**Equus caballus H1-10 H1.10 linker histone**

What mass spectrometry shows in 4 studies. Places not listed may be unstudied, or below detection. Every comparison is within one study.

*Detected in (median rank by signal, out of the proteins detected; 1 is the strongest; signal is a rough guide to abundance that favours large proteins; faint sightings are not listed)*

* articular cartilage; no. 90 of 3000 (1 study)
* superficial digital flexor tendon; no. 210 of 4600 (1 study)
* endometrium; no. 160 of 2000 (1 study)
* common digital extensor tendon; no. 350 of 3800 (1 study)
* deep digital flexor tendon; no. 410 of 3900 (1 study)
* dental pulp; no. 360 of 880 (1 study)

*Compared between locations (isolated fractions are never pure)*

* superficial digital flexor tendon vs common digital extensor tendon [Equus caballus]: 2× higher (n=19)